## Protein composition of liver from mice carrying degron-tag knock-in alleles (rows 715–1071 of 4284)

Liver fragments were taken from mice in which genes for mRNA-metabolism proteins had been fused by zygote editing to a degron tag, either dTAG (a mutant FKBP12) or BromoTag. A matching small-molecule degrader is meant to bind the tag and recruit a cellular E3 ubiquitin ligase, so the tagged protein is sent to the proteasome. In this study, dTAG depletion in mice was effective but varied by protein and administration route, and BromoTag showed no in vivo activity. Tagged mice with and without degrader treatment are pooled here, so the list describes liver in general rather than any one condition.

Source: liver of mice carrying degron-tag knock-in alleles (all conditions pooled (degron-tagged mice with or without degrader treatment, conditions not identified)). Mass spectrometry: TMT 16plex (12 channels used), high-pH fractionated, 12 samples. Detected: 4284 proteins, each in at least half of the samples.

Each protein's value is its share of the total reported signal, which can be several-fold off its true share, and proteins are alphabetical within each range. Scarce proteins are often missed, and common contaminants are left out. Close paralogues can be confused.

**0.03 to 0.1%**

| Gene | Accession | Name |
| --- | --- | --- |
| Acad9 | Q8JZN5 | Complex I assembly factor ACAD9, mitochondrial |
| Adss2 | P46664 | Adenylosuccinate synthetase isozyme 2 |
| Afg3l2 | Q8JZQ2 | Mitochondrial inner membrane m-AAA protease component AFG3L2 |
| Agmat | A2AS89 | Guanidino acid hydrolase, mitochondrial |
| Aimp1 | P31230 | Aminoacyl tRNA synthase complex-interacting multifunctional protein 1 |
| Akr1c19 | G3X9Y6 | Aldo-keto reductase family 1, member C19 |
| Anxa4 | P97429 | Annexin A4 |
| Apex1 | P28352 | DNA repair nuclease/redox regulator APEX1 |
| Apoh | Q01339 | Beta-2-glycoprotein 1 |
| Arcn1 | Q5XJY5 | Coatomer subunit delta |
| Asgr1 | P34927 | Asialoglycoprotein receptor 1 |
| Aspdh | Q9DCQ2 | Aspartate dehydrogenase domain-containing protein |
| Atic | Q9CWJ9 | Bifunctional purine biosynthesis protein ATIC |
| Atl3 | Q91YH5 | Atlastin-3 |
| Atox1 | O08997 | Copper transport protein ATOX1 |
| Atp5pb | Q9CQQ7 | ATP synthase peripheral stalk subunit b, mitochondrial |
| Bpnt1 | Q9Z0S1 | 3'(2'),5'-bisphosphate nucleotidase 1 |
| Capzb | P47757 | F-actin-capping protein subunit beta |
| Ccdc47 | Q9D024 | PAT complex subunit CCDC47 |
| Cct4 | P80315 | T-complex protein 1 subunit delta |
| Cdh2 | P15116 | Cadherin-2 |
| Ces1c | P23953 | Carboxylesterase 1C |
| Cmbl | Q8R1G2 | Carboxymethylenebutenolidase homolog |
| Cox6b1 | P56391 | Cytochrome c oxidase subunit 6B1 |
| Cryzl2 | Q3UNZ8 | Quinone oxidoreductase-like protein 2 |
| Ctnnb1 | Q02248 | Catenin beta-1 |
| Ctsz | Q9WUU7 | Cathepsin Z |
| Cyp2a5 | P20852 | Cytochrome P450 2A5 |
| Cyp2c23 | E9Q5K4 | Cytochrome P450 2C44 |
| Cyp4v2 | Q9DBW0 | Cytochrome P450 4V2 |
| Ddx39b | Q9Z1N5 | Spliceosome RNA helicase Ddx39b |
| Dlst | Q9D2G2 | Dihydrolipoyllysine-residue succinyltransferase component of 2-oxoglutarate dehydrogenase complex, mitochondrial |
| Dnajc3 | Q91YW3 | DnaJ homolog subfamily C member 3 |
| Dpp3 | Q99KK7 | Dipeptidyl peptidase 3 |
| Dstn | Q9R0P5 | Destrin |
| Echdc1 | Q9D9V3 | Ethylmalonyl-CoA decarboxylase |
| Eif5 | P59325 | Eukaryotic translation initiation factor 5 |
| Emc1 | Q8C7X2 | ER membrane protein complex subunit 1 |
| Enpep | P16406 | Glutamyl aminopeptidase |
| Entpd5 | Q9WUZ9 | Ectonucleoside triphosphate diphosphohydrolase 5 |
| Etf1 | Q8BWY3 | Eukaryotic peptide chain release factor subunit 1 |
| FAM120A | Q6A0A9 | Constitutive coactivator of PPAR-gamma-like protein 1 |
| Fggy | A2AJL3 | FGGY carbohydrate kinase domain-containing protein |
| Fmo3 | P97501 | Flavin-containing monooxygenase 3 |
| Fus | P56959 | RNA-binding protein FUS |
| G3bp1 | P97855 | Ras GTPase-activating protein-binding protein 1 |
| Galm | Q8K157 | Galactose mutarotase |
| Gars1 | Q9CZD3 | Glycine--tRNA ligase |
| Gck | P52792 | Hexokinase-4 |
| Gda | Q9R111 | Guanine deaminase |
| Golgb1 | E9PVZ8 | Golgin B1 |
| Gphn | Q8BUV3 | Gephyrin |
| Gspt1/Gspt2 | Q8R050 | Eukaryotic peptide chain release factor GTP-binding subunit ERF3A |
| Gss | P51855 | Glutathione synthetase |
| Gstm3 | P19639 | Glutathione S-transferase Mu 3 |
| Gstm6 | O35660 | Glutathione S-transferase Mu 6 |
| Gstt1 | Q64471 | Glutathione S-transferase theta-1 |
| Gstt3 | Q99L20 | Glutathione S-transferase theta-3 |
| Hao1 | Q9WU19 | 2-Hydroxyacid oxidase 1 |
| Hebp1 | Q9R257 | Heme-binding protein 1 |
| Hnrnpab | Q99020 | Heterogeneous nuclear ribonucleoprotein A/B |
| Hsd17b12 | O70503 | Very-long-chain 3-oxoacyl-CoA reductase |
| Hsd17b2 | P51658 | Estradiol 17-beta-dehydrogenase 2 |
| Hspa1b/Hspa1a | P17879 | Heat shock 70 kDa protein 1B |
| Kpnb1 | P70168 | Importin subunit beta-1 |
| Lars1 | Q8BMJ2 | Leucine--tRNA ligase, cytoplasmic |
| Lipa | Q9Z0M5 | Lysosomal acid lipase/cholesteryl ester hydrolase |
| Lman2 | Q9DBH5 | Vesicular integral-membrane protein VIP36 |
| Lmnb2 | P21619 | Lamin-B2 |
| Lonp2 | Q9DBN5 | Lon protease homolog 2, peroxisomal |
| Lrrc59 | Q922Q8 | Leucine-rich repeat-containing protein 59 |
| Lss | Q8BLN5 | Lanosterol synthase |
| Lta4h | P24527 | Leukotriene A-4 hydrolase |
| Map4 | P27546 | Microtubule-associated protein 4 |
| Matr3 | Q8K310 | Matrin-3 |
| Mecr | Q9DCS3 | Enoyl-[acyl-carrier-protein] reductase, mitochondrial |
| Mia2 | Q91ZV0 | Melanoma inhibitory activity protein 2 |
| Mup20 | Q5FW60 | Major urinary protein 20 |
| Myl12b | Q3THE2 | Myosin regulatory light chain 12B |
| Ndufa8 | Q9DCJ5 | NADH dehydrogenase [ubiquinone] 1 alpha subcomplex subunit 8 |
| Ndufa9 | Q9DC69 | NADH dehydrogenase [ubiquinone] 1 alpha subcomplex subunit 9, mitochondrial |
| Ndufs3 | Q9DCT2 | NADH dehydrogenase [ubiquinone] iron-sulfur protein 3, mitochondrial |
| Nit1 | Q8VDK1 | Deaminated glutathione amidase |
| Nploc4 | P60670 | Nuclear protein localization protein 4 homolog |
| Nucb1 | Q02819 | Nucleobindin-1 |
| Pcyt2 | Q922E4 | Ethanolamine-phosphate cytidylyltransferase |
| Pdxk | Q8K183 | Pyridoxal kinase |
| Pgls | Q9CQ60 | 6-phosphogluconolactonase |
| Pitpnb | P53811 | Phosphatidylinositol transfer protein beta isoform |
| Pkm | P52480 | Pyruvate kinase PKM |
| Pnpo | Q91XF0 | Pyridoxine-5'-phosphate oxidase |
| Pon1 | P52430 | Serum paraoxonase/arylesterase 1 |
| Pon3 | Q62087 | Serum paraoxonase/lactonase 3 |
| Prdx2 | Q61171 | Peroxiredoxin-2 |
| Prpf8 | Q99PV0 | Pre-mRNA-processing-splicing factor 8 |
| Prxl2a | Q9CYH2 | Peroxiredoxin-like 2A |
| Psma1 | Q9R1P4 | Proteasome subunit alpha type-1 |
| Psma3 | O70435 | Proteasome subunit alpha type-3 |
| Psma4 | Q9R1P0 | Proteasome subunit alpha type-4 |
| Psmc1 | P62192 | 26S proteasome regulatory subunit 4 |
| Psmc2 | P46471 | 26S proteasome regulatory subunit 7 |
| Psmd3 | P14685 | 26S proteasome non-ATPase regulatory subunit 3 |
| Psmd6 | Q99JI4 | 26S proteasome non-ATPase regulatory subunit 6 |
| Psme2 | P97372 | Proteasome activator complex subunit 2 |
| Ranbp2 | Q9ERU9 | E3 SUMO-protein ligase RanBP2 |
| Rap1b | Q99JI6 | Ras-related protein Rap-1b |
| Rars1 | Q9D0I9 | Arginine--tRNA ligase, cytoplasmic |
| Rpl10/Rpl10l | Q6ZWV3 | Large ribosomal subunit protein uL16 |
| Rpl12 | P35979 | Large ribosomal subunit protein uL11 |
| Rpl13a | P19253 | Large ribosomal subunit protein uL13 |
| Rpl21 | O09167 | Large ribosomal subunit protein eL21 |
| Rpl26 | P61255 | Large ribosomal subunit protein uL24 |
| Rpl27a | P14115 | Large ribosomal subunit protein uL15 |
| Rpl35 | Q6ZWV7 | Large ribosomal subunit protein uL29 |
| Rps10 | P63325 | Small ribosomal subunit protein eS10 |
| Rps18 | P62270 | Small ribosomal subunit protein uS13 |
| Rps24 | P62849 | Small ribosomal subunit protein eS24 |
| Rps6 | P62754 | Small ribosomal subunit protein eS6 |
| Rps9 | Q6ZWN5 | Small ribosomal subunit protein uS4 |
| Sec24a | Q3U2P1 | Protein transport protein Sec24A |
| Sec63 | Q8VHE0 | Translocation protein SEC63 homolog |
| Serpina1c | Q00896 | Alpha-1-antitrypsin 1-3 |
| Sf3b1 | Q99NB9 | Splicing factor 3B subunit 1 |
| Sf3b2 | Q3UJB0 | Splicing factor 3B subunit 2 |
| Slc25a10 | Q9QZD8 | Mitochondrial dicarboxylate carrier |
| Sntb1 | Q99L88 | Beta-1-syntrophin |
| Snx2 | Q9CWK8 | Sorting nexin-2 |
| Srp72 | F8VQC1 | Signal recognition particle subunit SRP72 |
| Sult1d1 | Q3UZZ6 | Sulfotransferase 1 family member D1 |
| Tat | Q8QZR1 | Tyrosine aminotransferase |
| Tfam | P40630 | Transcription factor A, mitochondrial |
| Timm13 | P62075 | Mitochondrial import inner membrane translocase subunit Tim13 |
| Tpmt | O55060 | Thiopurine S-methyltransferase |
| Tpr | F6ZDS4 | Nucleoprotein TPR |
| Ttr | P07309 | Transthyretin |
| Ugt2a3 | Q8BWQ1 | UDP-glucuronosyltransferase 2A3 |
| Usp9x | P70398 | Ubiquitin carboxyl-terminal hydrolase 9X |
| Vapa | Q9WV55 | Vesicle-associated membrane protein-associated protein A |
| Vps35 | Q9EQH3 | Vacuolar protein sorting-associated protein 35 |
| Ywhaq | P68254 | 14-3-3 protein theta |

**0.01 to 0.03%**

| Gene | Protein id | Protein name |
| --- | --- | --- |
| Acbd5 | Q5XG73 | Acyl-CoA-binding domain-containing protein 5 |
| Acss3 | Q14DH7 | Acyl-CoA synthetase short-chain family member 3, mitochondrial |
| Actr2 | P61161 | Actin-related protein 2 |
| Adh4 | Q9QYY9 | All-trans-retinol dehydrogenase [NAD(+)] ADH4 |
| Adsl | P54822 | Adenylosuccinate lyase |
| Afdn | Q9QZQ1 | Afadin |
| Ahsa1 | Q8BK64 | Activator of 90 kDa heat shock protein ATPase homolog 1 |
| Ahsg | P29699 | Alpha-2-HS-glycoprotein |
| Akr1c12 | Q9JLI0 | Aldo-keto reductase a |
| Aldh16a1 | Q571I9 | Aldehyde dehydrogenase family 16 member A1 |
| Aox1 | O54754 | Aldehyde oxidase 1 |
| Ap1b1 | O35643 | AP-1 complex subunit beta-1 |
| Ap2a1 | P17426 | AP-2 complex subunit alpha-1 |
| Ap2m1 | P84091 | AP-2 complex subunit mu |
| Apeh | Q8R146 | Acylamino-acid-releasing enzyme |
| Apoe | P08226 | Apolipoprotein E |
| Arpc1b | Q9WV32 | Actin-related protein 2/3 complex subunit 1B |
| Arpc2 | Q9CVB6 | Actin-related protein 2/3 complex subunit 2 |
| Arpc3 | Q9JM76 | Actin-related protein 2/3 complex subunit 3 |
| Arpc5 | Q9CPW4 | Actin-related protein 2/3 complex subunit 5 |
| As3mt | Q91WU5 | Arsenite methyltransferase |
| Asph | Q8BSY0 | Aspartyl/asparaginyl beta-hydroxylase |
| Atp13a1 | Q9EPE9 | Endoplasmic reticulum transmembrane helix translocase |
| B2m | P01887 | Beta-2-microglobulin |
| Bag3 | Q9JLV1 | BAG family molecular chaperone regulator 3 |
| Bcl2l13 | P59017 | Bcl-2-like protein 13 |
| Blvra | Q9CY64 | Biliverdin reductase A |
| Bsg | P18572 | Basigin |
| Ca1 | P13634 | Carbonic anhydrase 1 |
| Ca5a | P23589 | Carbonic anhydrase 5A, mitochondrial |
| Capn2 | O08529 | Calpain-2 catalytic subunit |
| Caprin1 | Q60865 | Caprin-1 |
| Capza2 | P47754 | F-actin-capping protein subunit alpha-2 |
| Cars1 | Q9ER72 | Cysteine--tRNA ligase, cytoplasmic |
| Cers2 | Q924Z4 | Ceramide synthase 2 |
| Ces2g | E9PV38 | Carboxylic ester hydrolase |
| Ces3b | Q8VCU1 | Carboxylesterase 3B |
| Clic4 | Q9QYB1 | Chloride intracellular channel protein 4 |
| Cmas | Q99KK2 | N-acylneuraminate cytidylyltransferase |
| Col14a1 | Q80X19 | Collagen alpha-1(XIV) chain |
| Cops2 | P61202 | COP9 signalosome complex subunit 2 |
| Cops4 | O88544 | COP9 signalosome complex subunit 4 |
| Coro1b | Q9WUM3 | Coronin-1B |
| Cpne3 | Q8BT60 | Copine-3 |
| Ctsa | P16675 | Lysosomal protective protein |
| Ctsh | P49935 | Pro-cathepsin H |
| Cttn | Q60598 | Src substrate cortactin |
| Cul1 | Q9WTX6 | Cullin-1 |
| Cyb5a | P56395 | Cytochrome b5 |
| Cyp3a25 | O09158 | Cytochrome P450 3A25 |
| Cyp8b1 | O88962 | 7-alpha-hydroxycholest-4-en-3-one 12-alpha-hydroxylase |
| Dcxr | Q91X52 | L-xylulose reductase |
| Ddc | O88533 | Aromatic-L-amino-acid decarboxylase |
| Ddi2 | A2ADY9 | Protein DDI1 homolog 2 |
| Dglucy | Q8BH86 | D-glutamate cyclase, mitochondrial |
| Dhcr24 | Q8VCH6 | Delta(24)-sterol reductase |
| Dhx9 | O70133 | ATP-dependent RNA helicase A |
| Diaph1 | O08808 | Protein diaphanous homolog 1 |
| Dlg1 | Q811D0 | Disks large homolog 1 |
| Dnaja3 | Q99M87 | DnaJ homolog subfamily A member 3, mitochondrial |
| Dnajb11 | Q99KV1 | DnaJ homolog subfamily B member 11 |
| Dnpep | Q9Z2W0 | Aspartyl aminopeptidase |
| Echdc3 | Q9D7J9 | Enoyl-CoA hydratase domain-containing protein 3, mitochondrial |
| Eif1 | P48024 | Eukaryotic translation initiation factor 1 |
| Eif2s1 | Q6ZWX6 | Eukaryotic translation initiation factor 2 subunit 1 |
| Eif2s2 | Q99L45 | Eukaryotic translation initiation factor 2 subunit 2 |
| Eif3c | Q8R1B4 | Eukaryotic translation initiation factor 3 subunit C |
| Eif3l | Q8QZY1 | Eukaryotic translation initiation factor 3 subunit L |
| Eif5b | Q05D44 | Eukaryotic translation initiation factor 5B |
| Epb41 | P48193 | Protein 4.1 |
| Erh | P84089 | Enhancer of rudimentary homolog |
| Erp29 | P57759 | Endoplasmic reticulum resident protein 29 |
| F2 | P19221 | Prothrombin |
| Farsa | Q8C0C7 | Phenylalanine--tRNA ligase alpha subunit |
| Galk1 | Q9R0N0 | Galactokinase |
| Gclm | O09172 | Glutamate--cysteine ligase regulatory subunit |
| Gmps | Q3THK7 | GMP synthase [glutamine-hydrolyzing] |
| Gnai2 | P08752 | Guanine nucleotide-binding protein G(i) subunit alpha-2 |
| Gnb2 | P62880 | Guanine nucleotide-binding protein G(I)/G(S)/G(T) subunit beta-2 |
| Gne | Q91WG8 | Bifunctional UDP-N-acetylglucosamine 2-epimerase/N-acetylmannosamine kinase |
| Grpel1 | Q99LP6 | GrpE protein homolog 1, mitochondrial |
| Gsr | P47791 | Glutathione reductase, mitochondrial |
| Gstm7 | Q80W21 | Glutathione S-transferase Mu 7 |
| Gusb | P12265 | Beta-glucuronidase |
| H1-0 | P10922 | Histone H1.0 |
| H1-3 | P43277 | Histone H1.3 |
| Hbb-bs | A8DUK4 | Beta-globin |
| Hmgcs1 | Q8JZK9 | Hydroxymethylglutaryl-CoA synthase, cytoplasmic |
| Hnrnpa0 | Q9CX86 | Heterogeneous nuclear ribonucleoprotein A0 |
| Hnrnph1 | O35737 | Heterogeneous nuclear ribonucleoprotein H |
| Hp1bp3 | Q3TEA8 | Heterochromatin protein 1-binding protein 3 |
| Hsd17b6 | Q9R092 | 17-beta-hydroxysteroid dehydrogenase type 6 |
| Hsd17b8 | P50171 | (3R)-3-hydroxyacyl-CoA dehydrogenase |
| Hsd3b3/Hsd3b6/Hsd3b2 | P26150 | 3 beta-hydroxysteroid dehydrogenase/Delta 5-->4-isomerase type 3 |
| Hsd3b5 | Q61694 | NADPH-dependent 3-keto-steroid reductase Hsd3b5 |
| Hykk | Q5U5V2 | Hydroxylysine kinase |
| Impdh2 | P24547 | Inosine-5'-monophosphate dehydrogenase 2 |
| Isoc2a | P85094 | Isochorismatase domain-containing protein 2A |
| Itih4 | A6X935 | Inter alpha-trypsin inhibitor, heavy chain 4 |
| Iyd | Q9DCX8 | Iodotyrosine deiodinase 1 |
| Kif5b | Q61768 | Kinesin-1 heavy chain |
| Kyat1 | Q8BTY1 | Kynurenine--oxoglutarate transaminase 1 |
| L2hgdh | Q91YP0 | L-2-hydroxyglutarate dehydrogenase, mitochondrial |
| Lrrc47 | Q505F5 | Leucine-rich repeat-containing protein 47 |
| Macf1 | Q9QXZ0 | Microtubule-actin cross-linking factor 1, isoforms 1/2/3/4 |
| Manf | Q9CXI5 | Mesencephalic astrocyte-derived neurotrophic factor |
| Mettl26 | Q9DCS2 | Methyltransferase-like 26 |
| Mybbp1a | Q7TPV4 | Myb-binding protein 1A |
| Myo18a | Q9JMH9 | Unconventional myosin-XVIIIa |
| Ndufa3 | Q9CQ91 | NADH dehydrogenase [ubiquinone] 1 alpha subcomplex subunit 3 |
| Ndufa4 | Q62425 | Cytochrome c oxidase subunit NDUFA4 |
| Ndufa5 | Q9CPP6 | NADH dehydrogenase [ubiquinone] 1 alpha subcomplex subunit 5 |
| Ndufab1 | Q9CR21 | Acyl carrier protein, mitochondrial |
| Ndufb4 | Q9CQC7 | NADH dehydrogenase [ubiquinone] 1 beta subcomplex subunit 4 |
| Ndufs4 | Q9CXZ1 | NADH dehydrogenase [ubiquinone] iron-sulfur protein 4, mitochondrial |
| Ndufs7 | Q9DC70 | NADH dehydrogenase [ubiquinone] iron-sulfur protein 7, mitochondrial |
| Ndufv3 | Q8BK30 | NADH dehydrogenase [ubiquinone] flavoprotein 3, mitochondrial |
| Nipsnap3b | Q9CQE1 | Protein NipSnap homolog 3B |
| Nop56 | Q9D6Z1 | Nucleolar protein 56 |
| Npc2 | Q9Z0J0 | NPC intracellular cholesterol transporter 2 |
| Npm1 | Q61937 | Nucleophosmin |
| Nsdhl | Q9R1J0 | Sterol-4-alpha-carboxylate 3-dehydrogenase, decarboxylating |
| Nsf | P46460 | Vesicle-fusing ATPase |
| Nudc | O35685 | Nuclear migration protein nudC |
| Nudt12 | Q9DCN1 | NAD-capped RNA hydrolase NUDT12 |
| Pabpc4 | Q6PHQ9 | Polyadenylate-binding protein |
| Parp9 | Q8CAS9 | Protein mono-ADP-ribosyltransferase PARP9 |
| Pcbd1 | P61458 | Pterin-4-alpha-carbinolamine dehydratase |
| Pdlim5 | Q8CI51 | PDZ and LIM domain protein 5 |
| Phb2 | O35129 | Prohibitin-2 |
| Picalm | Q7M6Y3 | Phosphatidylinositol-binding clathrin assembly protein |
| Plpbp | Q9Z2Y8 | Pyridoxal phosphate homeostasis protein |
| Pm20d1 | Q8C165 | N-fatty-acyl-amino acid synthase/hydrolase PM20D1 |
| Pnpt1 | Q8K1R3 | Polyribonucleotide nucleotidyltransferase 1, mitochondrial |
| Ppa2 | Q91VM9 | Inorganic pyrophosphatase 2, mitochondrial |
| Ppp2ca | P63330 | Serine/threonine-protein phosphatase 2A catalytic subunit alpha isoform |
| Ppt1 | O88531 | Palmitoyl-protein thioesterase 1 |
| Prdx4 | O08807 | Peroxiredoxin-4 |
| Prodh2 | Q8VCZ9 | Hydroxyproline dehydrogenase |
| Psma2 | P49722 | Proteasome subunit alpha type-2 |
| Psmb1 | O09061 | Proteasome subunit beta type-1 |
| Psmb4 | P99026 | Proteasome subunit beta type-4 |
| Psmd4 | O35226 | 26S proteasome non-ATPase regulatory subunit 4 |
| Pter | Q60866 | N-acetyltaurine hydrolase |
| Ptgr2 | Q8VDQ1 | Prostaglandin reductase 2 |
| Ptgr3 | Q8BGC4 | Prostaglandin reductase-3 |
| Pygb | Q8CI94 | Glycogen phosphorylase, brain form |
| Rab11b/Rab11a | P46638 | Ras-related protein Rab-11B |
| Rab14 | Q91V41 | Ras-related protein Rab-14 |
| Rab2a/Rab2b | P53994 | Ras-related protein Rab-2A |
| Rac1/Rac3 | P63001 | Ras-related C3 botulinum toxin substrate 1 |
| Rad23b | P54728 | UV excision repair protein RAD23 homolog B |
| Rbp1 | Q00915 | Retinol-binding protein 1 |
| Rmdn2 | Q8BSE0 | Regulator of microtubule dynamics protein 2 |
| Rmdn3 | Q3UJU9 | Regulator of microtubule dynamics protein 3 |
| Rpl13 | P47963 | Large ribosomal subunit protein eL13 |
| Rpl14 | Q9CR57 | Large ribosomal subunit protein eL14 |
| Rpl18 | P35980 | Large ribosomal subunit protein eL18 |
| Rpl18a | P62717 | Large ribosomal subunit protein eL20 |
| Rpl22 | P67984 | Large ribosomal subunit protein eL22 |
| Rpl24 | Q8BP67 | Large ribosomal subunit protein eL24 |
| Rpl27 | P61358 | Large ribosomal subunit protein eL27 |
| Rpl28 | P41105 | Large ribosomal subunit protein eL28 |
| Rpl32 | P62911 | Large ribosomal subunit protein eL32 |
| Rpl36 | P47964 | Large ribosomal subunit protein eL36 |
| Rps14 | P62264 | Small ribosomal subunit protein uS11 |
| Rps15a | P62245 | Small ribosomal subunit protein uS8 |
| Rps27l | Q6ZWY3 | Small ribosomal subunit protein eS27-like |
| RTRAF | Q9CQE8 | RNA transcription, translation and transport factor protein |
| Sacm1l | Q9EP69 | Phosphatidylinositol-3-phosphatase SAC1 |
| Safb | D3YXK2 | Scaffold attachment factor B1 |
| Samhd1 | Q60710 | Deoxynucleoside triphosphate triphosphohydrolase SAMHD1 |
| Samm50 | Q8BGH2 | Sorting and assembly machinery component 50 homolog |
| Sars1 | P26638 | Serine--tRNA ligase, cytoplasmic |
| Scly | Q9JLI6 | Selenocysteine lyase |
| Scrn2 | Q8VCA8 | Secernin-2 |
| Sec16a | E9QAT4 | Protein transport protein Sec16A |
| Sec22b | O08547 | Vesicle-trafficking protein SEC22b |
| Sec24c | G3X972 | SEC24 homolog C, COPII coat complex component |
| Sec24d | Q6NXL1 | SEC24 homolog D, COPII coat complex component |
| Septin11 | Q8C1B7 | Septin-11 |
| Septin2 | P42208 | Septin-2 |
| Septin7 | O55131 | Septin-7 |
| Serpina3n | Q91WP6 | Serine protease inhibitor A3N |
| Set | Q9EQU5 | Protein SET |
| Sf3a1 | Q8K4Z5 | Splicing factor 3A subunit 1 |
| Sfxn1 | Q99JR1 | Sideroflexin-1 |
| Sgpl1 | Q8R0X7 | Sphingosine-1-phosphate lyase 1 |
| Slc25a12 | Q8BH59 | Electrogenic aspartate/glutamate antiporter SLC25A12, mitochondrial |
| Slc25a22 | Q9D6M3 | Mitochondrial glutamate carrier 1 |
| Slco1a1 | Q9QXZ6 | Solute carrier organic anion transporter family member 1A1 |
| Slco1b2 | Q9JJL3 | Solute carrier organic anion transporter family member 1B2 |
| Smc1a | Q9CU62 | Structural maintenance of chromosomes protein 1A |
| Spta1 | P08032 | Spectrin alpha chain, erythrocytic 1 |
| Ssb | P32067 | Lupus La protein homolog |
| St13 | Q99L47 | Hsc70-interacting protein |
| Stat1 | P42225 | Signal transducer and activator of transcription 1 |
| Strap | Q9Z1Z2 | Serine-threonine kinase receptor-associated protein |
| Stt3a | P46978 | Dolichyl-diphosphooligosaccharide--protein glycosyltransferase subunit STT3A |
| Tagln2 | Q9WVA4 | Transgelin-2 |
| Timm44 | O35857 | Mitochondrial import inner membrane translocase subunit TIM44 |
| Timm8a1 | Q9WVA2 | Mitochondrial import inner membrane translocase subunit Tim8 A |
| Tmem214 | Q8BM55 | Transmembrane protein 214 |
| Tmod3 | Q9JHJ0 | Tropomodulin-3 |
| Tpm4 | Q6IRU2 | Tropomyosin alpha-4 chain |
| Ttc39c | Q8VE09 | Tetratricopeptide repeat protein 39C |
| Ttpa | Q8BWP5 | Alpha-tocopherol transfer protein |
| Ube2l3 | P68037 | Ubiquitin-conjugating enzyme E2 L3 |
| Ube2v2 | Q9D2M8 | Ubiquitin-conjugating enzyme E2 variant 2 |
| Ubqln1 | Q8R317 | Ubiquilin-1 |
| Ugt1a6 | Q64435 | UDP-glucuronosyltransferase 1A6 |
| Urah | Q9CRB3 | 5-hydroxyisourate hydrolase |
| Vapb | Q9QY76 | Vesicle-associated membrane protein-associated protein B |
| Vat1 | Q62465 | Synaptic vesicle membrane protein VAT-1 homolog |
| Vps4b | P46467 | Vacuolar protein sorting-associated protein 4B |
| Vwa5a | Q99KC8 | von Willebrand factor A domain-containing protein 5A |
| Ywhab | Q9CQV8 | 14-3-3 protein beta/alpha |